## Neurospora crassa hom-1 (Aspartate-semialdehyde dehydrogenase)

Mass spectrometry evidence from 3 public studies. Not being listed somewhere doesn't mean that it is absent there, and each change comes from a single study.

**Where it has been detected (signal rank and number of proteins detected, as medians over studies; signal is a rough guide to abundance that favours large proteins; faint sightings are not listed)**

  mycelium [#260 of 3600 (1 study)]
  cultured cells [#270 of 3200 (2 studies, 240 to 290)]
  conidia [#540 of 3600 (1 study)]